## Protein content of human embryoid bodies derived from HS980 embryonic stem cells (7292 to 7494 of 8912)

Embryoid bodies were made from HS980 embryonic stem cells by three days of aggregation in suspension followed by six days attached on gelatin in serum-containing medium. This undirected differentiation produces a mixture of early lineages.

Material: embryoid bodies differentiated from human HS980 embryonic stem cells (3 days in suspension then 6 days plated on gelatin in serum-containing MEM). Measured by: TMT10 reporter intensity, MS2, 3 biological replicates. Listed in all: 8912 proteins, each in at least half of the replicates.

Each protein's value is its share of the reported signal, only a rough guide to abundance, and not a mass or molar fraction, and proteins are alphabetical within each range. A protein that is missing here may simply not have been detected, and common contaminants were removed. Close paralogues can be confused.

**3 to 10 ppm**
ABCB8; ADCY3; AEN; AK6; ALKBH3; ALKBH8; AMD1; ANKHD1-EIF4EBP3; ARHGAP44; ARHGEF10L; ARHGEF26; ARHGEF4; ARLN; ATAT1; ATG4A; BET1L.
BRIP1; BRWD3; C14orf119; C8orf82; CACNA2D2; CALB1; CARD10; CASP10; CASP9; CCM2; CCND3; CEND1; CENPK; CENPM; CEP89; CES2.
CKAP2L; CLDN10; CLUAP1; CNKSR1; CNST; COL16A1; COL7A1; COX15; CPM; CRTC3; CRY1; DACT1; DBF4; DCAF15; DDX3Y; DHRSX.
DNAJC6; DNLZ; DOP1A; DPP8; DYNLT3; EFCAB7; ELAVL2/ELAVL4; ENGASE; EPB41L4B; ERVH48-1; EVL; EXT1; FAM135A; FGGY; FLRT2; FOXP4.
FRMD4A; GALNT3; GGT7; GLI3; GPRASP3; GRAMD4; GSDMA; GTF3C6; HOPX; ICMT; IGDCC3; IL6ST; ING3; ISL1/ISL2; ITGA1; KATNAL1.
KBTBD11; KDM8; KIAA0930; KIAA1958; L3HYPDH; LARP1B; LARP6; LHFPL2; LIMK1; LIN9; LIPT2; LMBRD1; LOXL1; LRP10; LSAMP; MARF1.
MED19; MED31; METTL17; MIEF2; MIPOL1; MKNK1; MLPH; MMP9; MON1B; MT-ND5; MTFR2; MYO19; N4BP3; NAB1; NDN; NDRG4.
NECTIN3; NFIC; NFKBIB; NFYA; NHLRC3; OTULINL; PAAT; PCDHB2; PIGO; PLEKHB2; PNMA8A; POM121; PPM1L; PPTC7; PRDM14; PROCR.
PXMP4; RAB15; RAB30; RAB33A; RBMS3; RC3H2; REST; RGP1; RNF10; RPL22L1; S100A14; SALL3; SCARF2; SEZ6L2; SFXN5; SH2B2.
SH3BGR; SHANK2; SLC25A10; SLC25A40; SLC2A10; SLC2A12; SLC7A4; SLFN11; SMURF2; SNAP47; SNAPC3; SNRNP48; SNX16; SOX3; SPPL2B; TAF9.
TAGLN3; TBC1D8B; TCEAL2; TCEAL3/TCEAL6; THEMIS2; TIMP1; TIPIN; TMCC1; TMEM47; TMEM68; TNFRSF1A; TNRC6C; TOR4A; TRAF5; TRMT10A; TRO.
TSKU; TSPYL4; TTC14; TXNDC15; UBE2E1; UBXN2A; USP1; USP46; WASF3; XPA; ZBTB46; ZCCHC10; ZDHHC18; ZFP62; ZNF121; ZNF141.
ZNF24; ZNF260; ZNF408; ZNF430; ZNF620; ZNF66; ZNF691; ZNF701; ZNF703; ZSCAN21; ZSCAN25.